== ADAP1 Arf-GAP with dual PH domain-containing protein 1, Homo sapiens ==

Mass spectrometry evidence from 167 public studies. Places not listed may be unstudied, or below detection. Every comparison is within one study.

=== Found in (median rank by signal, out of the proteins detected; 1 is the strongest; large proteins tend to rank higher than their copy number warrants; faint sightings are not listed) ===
• brainstem [rank 150 of 4000 (1 study)]
• perirhinal cortex [rank 870 of 4900 (1 study)]
• CA1 region of hippocampus [rank 980 of 5300 (1 study)]
• entorhinal cortex [rank 950 of 4800 (1 study)]
• temporal cortex [rank 1100 of 4800 (2 studies, 640 to 1500)]
• premotor cortex [rank 970 of 3700 (1 study)]
• brain [rank 1100 of 4300 (6 studies, 260 to 2500)]
• hippocampus [rank 1000 of 4200 (3 studies, 940 to 1400)]
• parietal cortex [rank 1100 of 3700 (1 study)]
• temporal lobe [rank 1100 of 3800 (1 study)]
• cerebral cortex [rank 1400 of 5500 (5 studies, 1200 to 1700)]
• occipital cortex [rank 1200 of 3800 (1 study)]
• frontal cortex [rank 1300 of 3900 (4 studies, 900 to 1600)]
• white matter [rank 1300 of 3600 (3 studies, 890 to 1700)]
• prefrontal cortex [rank 1600 of 5100 (2 studies, 960 to 2200)]
• medulla oblongata [rank 1200 of 2900 (1 study)]
• SW1463 cells [rank 2100 of 8600 (1 study)]
• chorionic villi [rank 880 of 1500 (1 study)]
• middle temporal gyrus [rank 1300 of 3200 (1 study)]
• Calu-3 cells (Homo sapiens with Severe acute respiratory syndrome coronavirus 2) [rank 2000 of 7400 (3 studies, 1900 to 3700)]
• sensorimotor cortex [rank 1300 of 3200 (1 study)]
• iPSC-derived dopaminergic neurons [rank 2400 of 8800 (1 study)]
• iPSC-derived neural stem cells (Homo sapiens with Dengue virus) [rank 1000 of 1500 (1 study)]
• dorsolateral prefrontal cortex [rank 1400 of 2800 (1 study)]
• HT-29 cells [rank 2600 of 9400 (2 studies, 2400 to 2800)]
• iPSC-derived neural stem cells [rank 1000 of 1500 (1 study)]
• OCI-AML3 cells [rank 1800 of 4300 (3 studies, 1600 to 4000)]
• EBC-1 cells [rank 2400 of 7100 (1 study)]
• SNU-C5 cells (Homo sapiens with Escherichia coli) [rank 2700 of 9100 (1 study)]
• pancreas [rank 2300 of 6200 (1 study)]
• colorectal cancer organoids [rank 2300 of 6300 (2 studies, 1400 to 3200)]
• hippocampal graft (Homo sapiens with Mus musculus) [rank 2500 of 7600 (1 study)]
• AML cells [rank 2300 of 6200 (2 studies, 1900 to 2800)]
• iPSC-derived cortical neurons [rank 2000 of 4600 (1 study)]
• Capan-2 cells [rank 2100 of 4900 (1 study)]
• SNU-C5 cells [rank 2800 of 8000 (1 study)]
• motor cortex [rank 1800 of 3000 (1 study)]
• monocyte-derived macrophages [rank 2500 of 5700 (2 studies)]
• HPAF-II cells [rank 2300 of 4900 (1 study)]
• AsPC-1 cells [rank 2400 of 5300 (2 studies, 2000 to 2900)]
• cerebellum [rank 2000 of 3700 (2 studies, 1600 to 2500)]
• substantia nigra [rank 2400 of 5000 (2 studies, 2200 to 2500)]
• SCC61 cells [rank 1900 of 3300 (1 study)]
• monocytes (Homo sapiens with Zika virus) [rank 1800 of 2800 (1 study)]
• dentate gyrus [rank 2400 of 4900 (1 study)]
• iPSC-derived microglia [rank 2800 of 6500 (3 studies, 1400 to 2900)]
• HL-60 cells [rank 2600 of 5900 (1 study)]
• intestinal organoid monolayers (Homo sapiens with microbial community) [rank 2800 of 6300 (1 study)]
• induced neurons [rank 3200 of 8000 (2 studies, 2200 to 4200)]
• LS180 cells [rank 3700 of 11000 (1 study)]
• Purkinje cells [rank 2100 of 3400 (1 study)]
• enteroids [rank 2900 of 6300 (1 study)]
• neutrophils [rank 2600 of 5000 (1 study)]
• intermediate monocytes [rank 2400 of 4100 (1 study)]
• cortical organoids [rank 2800 of 5500 (2 studies, 2500 to 3100)]
• microglia [rank 3200 of 7200 (1 study)]
• midbrain organoids [rank 3000 of 6300 (1 study)]
• NCI-H292 cells [rank 3000 of 6000 (1 study)]
• monocytes [rank 2300 of 3400 (2 studies, 1900 to 2700)]
• colon goblet cells [rank 3300 of 6800 (1 study)]
• mammary epithelial and breast cancer cell lines [rank 2700 of 4300 (1 study)]
• iPSC-derived midbrain dopaminergic neurons [rank 3400 of 6800 (2 studies, 3100 to 3600)]
• blood neutrophils [rank 2700 of 4300 (5 studies, 2300 to 2800)]
• iPSC-derived neurons [rank 3400 of 6900 (3 studies, 2600 to 3700)]
• intestinal epithelial cell monolayers [rank 3100 of 5500 (1 study)]
• KM12SM cells [rank 3500 of 6700 (1 study)]
• MV4-11 cells [rank 3700 of 7400 (3 studies, 3300 to 4700)]
• KM12C cells [rank 3500 of 6800 (1 study)]
• monocyte-derived mature dendritic cells (Homo sapiens with Human alphaherpesvirus 1) [rank 2700 of 3900 (1 study)]
• choroid plexus organoids [rank 3500 of 6300 (1 study)]
• THP-1 cells (Homo sapiens with Semliki Forest virus) [rank 3200 of 4900 (1 study)]
• metastatic pancreatic ductal adenocarcinoma tumor [rank 3800 of 7000 (1 study)]
• transplanted colon organoids [rank 3700 of 6700 (1 study)]
• U937 cells [rank 3900 of 7300 (1 study)]
• gastric cancer cell lines [rank 3900 of 7500 (1 study)]
• THP-1 cells [rank 3600 of 6100 (4 studies, 3000 to 3800)]
• low-grade serous ovarian carcinoma cell lines [rank 3400 of 5500 (1 study)]
• iPSC-derived macrophages [rank 3300 of 5300 (1 study)]
• HPAC cells [rank 3600 of 6100 (1 study)]
• THP-1 macrophages [rank 3400 of 5500 (3 studies, 2700 to 3400)]
• KM12L4a cells [rank 3500 of 5600 (1 study)]
• peripheral blood mononuclear cells [rank 3700 of 6300 (3 studies, 2800 to 3900)]
• HaCaT cells [rank 4300 of 8400 (3 studies, 4100 to 5100)]
• HaCaT cells (Homo sapiens with Human alphaherpesvirus 1) [rank 3900 of 6600 (1 study)]
• HCT116 cells [rank 3800 of 6100 (3 studies, 3300 to 6400)]
• SW1990 cells [rank 4100 of 7000 (1 study)]
• colon organoids [rank 4200 of 7500 (1 study)]
• liver metastasis [rank 4100 of 7000 (1 study)]
• colorectal tumor [rank 4900 of 10000 (1 study)]
• NCI-H1568 cells [rank 4200 of 7200 (1 study)]
• Panc 10.05 cells [rank 3700 of 5500 (1 study)]
• SW620 cells [rank 4100 of 6800 (3 studies, 3800 to 4500)]
• TEX cells [rank 4100 of 6800 (1 study)]
• OE33 cells [rank 3800 of 5500 (1 study)]
• Mono-Mac-6 cells [rank 4000 of 6000 (1 study)]
• SW480 cells [rank 4900 of 8500 (3 studies, 3800 to 5700)]
• KM12 cells [rank 4300 of 6700 (1 study)]
• LP-1 cells [rank 4800 of 8100 (1 study)]
• MCF10A cells [rank 4600 of 7400 (3 studies, 4000 to 6500)]
• lung [rank 5300 of 9800 (2 studies, 5200 to 5400)]
• jejunal enterocytes [rank 4200 of 6200 (1 study)]
• GP2d cells [rank 4200 of 6200 (1 study)]
• RC-K8 cells [rank 4800 of 7800 (1 study)]
• patient-derived tumoroids [rank 4400 of 6600 (1 study)]
• MCF7 cells [rank 4800 of 7800 (3 studies, 1900 to 5400)]
• cultured breast cell line [rank 4600 of 6900 (1 study)]
• jejunal mucosa [rank 4400 of 6400 (1 study)]
• OECM-1 cells [rank 4500 of 6700 (1 study)]
• iPSC-derived neuronal cells [rank 4800 of 7600 (1 study)]
• DLD-1 cells [rank 5100 of 8100 (2 studies, 3900 to 6300)]
• KBM-7 cells [rank 5000 of 7500 (1 study)]
• leukemic stem/progenitor cells [rank 5100 of 7800 (1 study)]
• iPSC-derived neural cells [rank 5400 of 8300 (1 study)]
• SU.86.86 cells [rank 5500 of 7900 (1 study)]
• BT-20 cells [rank 5700 of 8100 (1 study)]

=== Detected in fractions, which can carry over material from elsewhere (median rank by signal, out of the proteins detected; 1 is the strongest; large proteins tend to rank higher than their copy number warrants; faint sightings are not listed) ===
• cerebral cortex, sarkosyl-insoluble fraction [rank 300 of 1800 (1 study)]
• frontal cortex, sarkosyl-insoluble fraction [rank 430 of 2100 (1 study)]
• brain white matter, myelin [rank 650 of 4600 (1 study)]
• brain, sarkosyl-insoluble fraction [rank 560 of 2500 (1 study)]
• angular gyrus, sarkosyl-insoluble fraction [rank 1200 of 7500 (1 study)]
• spinal cord, synaptoneurosomes [rank 1200 of 5500 (1 study)]
• angular gyrus, Sarkosyl-soluble fraction [rank 1100 of 4000 (1 study)]
• cerebral cortex, synaptoneurosomes [rank 1300 of 5400 (1 study)]

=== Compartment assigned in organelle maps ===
• nucleus [NCI-H1975 cells, NCI-H2009 cells]
• plasma membrane (UniProt gives nucleus and cytoplasm) [THP-1 cells]

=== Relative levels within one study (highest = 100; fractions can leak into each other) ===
• large intestine cancer cell lines 100, pancreas cancer cell lines 67, endometrium cancer cell lines 63, esophagus cancer cell lines 59, down to thyroid cancer cells 11
• MCF7 cells 100, HCC1937 cells 88, HCC1187 cells 56, HCC70 cells 55, down to HCC1569 cells 26
• MCF7 cells 100, BT-20 cells 83, T47D cells 70, HCC38 cells 52, down to CAL-51 cells 41
• SUM185PE cells 100, HCC1937 cells 80, MDA-MB-231 cells 43, MDA-MB-468 cells 42, down to BT-549 cells 25
• TALL-104 cells 100, Kasumi-10 cells 81, CCRF-SB cells 62, COG-LL-394h cells 57, down to Kasumi-9 cells 5
• AsPC-1 cells 100, HPAC cells 55, Panc 10.05 cells 45, SW1990 cells 42, down to MIA PaCa-2 cells 3

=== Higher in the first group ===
• cortical organoids (IDMA medium) vs undifferentiated iPSCs, in 10-week cortical organoids differentiated from human induced pluripotent stem cells vs human induced pluripotent stem cells (UCLiOO017-A-1 line): quantified only in IDMA organoid (n=3)
• cortical organoids (BrainPhys medium) vs undifferentiated iPSCs, in 10-week cortical organoids differentiated from human induced pluripotent stem cells vs human induced pluripotent stem cells (UCLiOO017-A-1 line): quantified only in BrainPhys organoid (n=3)
• 14 days of differentiation (PBS) vs undifferentiated, in human neural stem cells differentiated in culture for 14 days vs human neural stem cells in culture: quantified only in PBS (n=3)
• neoplastic parenchyma vs histologically healthy acinar parenchyma, in microdissected parenchymal regions of pancreas from pancreatic ductal adenocarcinoma patients: 3.1-fold (n=9)
• Ngn2-induced neurons (18 days) vs hiPSCs, in human hiPSC-derived Ngn2-induced neurons vs human hiPSCs: 200-fold (n=2)
• day 1 vs day 0 of neuronal differentiation, in H9 human embryonic stem cells differentiating into induced neurons by NGN2 induction: 1.4-fold (n=2)
• day 4 vs day 0 of neuronal differentiation, in H9 human embryonic stem cells differentiating into induced neurons by NGN2 induction: 1.4-fold (n=2)
• day 6 vs day 0 of neuronal differentiation, in H9 human embryonic stem cells differentiating into induced neurons by NGN2 induction: 1.4-fold (n=2)
• day 8 vs day 0 of neuronal differentiation, in H9 human embryonic stem cells differentiating into induced neurons by NGN2 induction: 1.8-fold (n=2); this study has 2 more such comparisons
• day 7 of neuronal induction vs undifferentiated iPSCs, in human iPSC-derived cells carrying doxycycline-inducible NGN2, cultured feeder-free: quantified only in Day 7 neurons (n=3)
• day 14 of neuronal induction vs undifferentiated iPSCs, in human iPSC-derived cells carrying doxycycline-inducible NGN2, cultured feeder-free: quantified only in Day 14 neurons (n=3)
• day 7 of neuronal differentiation vs undifferentiated iPSCs, in human KOLF2.1J iPSCs differentiated into neurons in culture: quantified only in day 7 (n=5)
• day 10 of neuronal differentiation vs undifferentiated iPSCs, in human KOLF2.1J iPSCs differentiated into neurons in culture: quantified only in day 10 (n=5)
• day 14 of neuronal differentiation vs undifferentiated iPSCs, in human KOLF2.1J iPSCs differentiated into neurons in culture: quantified only in day 14 (n=5)
• day 21 of neuronal differentiation vs undifferentiated iPSCs, in human KOLF2.1J iPSCs differentiated into neurons in culture: quantified only in day 21 (n=5)
• day 28 of neuronal differentiation vs undifferentiated iPSCs, in human KOLF2.1J iPSCs differentiated into neurons in culture: quantified only in day 28 (n=5)
• long-term estrogen-deprived (LTED) cells in their own estrogen-free medium vs parental cells in normal medium, in human MCF7 breast cancer cells: 2.2-fold (n=3)
• long-term estrogen deprivation vs parental regular medium, in human MCF7 breast cancer cells: 1.9-fold (n=3)
• day 59 duct-like organoids vs day 13 pancreatic progenitors, in pancreatic cells differentiated in vitro from human embryonic stem cell line HUES8: 3.1-fold (n=3)
• differentiation for 10 days vs undifferentiated, wild type, in human SH-SY5Y neuroblastoma cells: 2.5-fold (n=3)
• DON plus prostratin vs untreated, in human U937 promonocytic cells: 1.3-fold (n=3)

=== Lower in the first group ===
• EBV infection (2 days) vs uninfected, in primary B cells isolated from human peripheral blood and cultured: 1.7-fold (n=3)
• EBV infection (4 days) vs uninfected, in primary B cells isolated from human peripheral blood and cultured: 1.4-fold (n=3)
• cerebral amyloid angiopathy vs non-demented controls (Braak 0-3), in frontal cortex tissue homogenates from human donors: 1.6-fold (n=5)
• gefitinib-resistant HCC827/GR vs parental HCC827, in human HCC827 lung adenocarcinoma cells: 1.8-fold (n=3)
• large cell neuroendocrine carcinoma vs adenocarcinoma, in early-stage non-small cell lung cancer tumours: 1.5-fold (n=10)
• PMA-differentiated M0 macrophages vs undifferentiated THP-1 monocytes, in PMA-differentiated human THP-1 macrophages vs human THP-1 cells: 1.8-fold (n=3)
• reconditioning with whole blood vs decellularized, in tissue-engineered human veins: 1.6-fold (n=15)

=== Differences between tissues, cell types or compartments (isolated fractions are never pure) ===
• nucleus vs cytosol, resting cells, in Homo sapiens CD4+ T cells: 1.9-fold lower (n=3)
• membrane/organelle fraction vs cytosol, resting cells, in Homo sapiens CD4+ T cells: 1.8-fold lower (n=3)